Serum paraoxonase/arylesterase 1 (PON1) in Oryctolagus cuniculus

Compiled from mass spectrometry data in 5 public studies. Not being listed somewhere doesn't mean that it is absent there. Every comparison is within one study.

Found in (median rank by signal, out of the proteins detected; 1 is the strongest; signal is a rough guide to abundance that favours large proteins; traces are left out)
liver: no. 200 of 800 (3 studies, 180 to 290)
heart left ventricle: no. 670 of 4300 (1 study)
liver (Oryctolagus cuniculus with Rabbit haemorrhagic disease virus): no. 390 of 1200 (1 study)

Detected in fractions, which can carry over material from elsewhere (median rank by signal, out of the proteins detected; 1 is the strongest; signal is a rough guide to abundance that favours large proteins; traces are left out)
blood serum, depleted of abundant proteins: no. 19 of 310 (1 study)
blood serum, depleted of abundant proteins (Oryctolagus cuniculus with Schistosoma japonicum): no. 19 of 280 (1 study)

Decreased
serum of New Zealand rabbits depleted of albumin and IgG | 6 weeks after Schistosoma japonicum infection vs before infection | 2.5-fold (n=3, technical repeats)